Sus scrofa CD58 – CD58 molecule

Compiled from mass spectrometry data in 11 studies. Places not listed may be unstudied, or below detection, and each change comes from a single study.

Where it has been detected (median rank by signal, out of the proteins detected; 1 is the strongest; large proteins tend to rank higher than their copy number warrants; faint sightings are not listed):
lung [rank 1100 of 4600 (1 study)]
granulosa cells [rank 1100 of 4300 (1 study)]
stomach fundus [rank 1300 of 2400 (1 study)]
lung [rank 2100 of 6100 (1 study)]
cecum [rank 2000 of 3500 (1 study)]
pancreatic ductal organoids [rank 3200 of 8300 (1 study)]
proximal colon [rank 2200 of 3500 (1 study)]
anterior pituitary cells [rank 3100 of 6400 (1 study)]
right atrium [rank 3200 of 5200 (1 study)]
pituitary gland [rank 3700 of 6400 (1 study)]
left atrium [rank 3500 of 5200 (1 study)]
endometrium [rank 3500 of 5100 (1 study)]
pancreas [rank 4400 of 6900 (1 study)]

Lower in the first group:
abdominal sepsis with early APRV vs sham laparotomy — blood plasma of female Yorkshire pigs depleted of abundant proteins, 36 h into the experiment — 3.1× (n=4)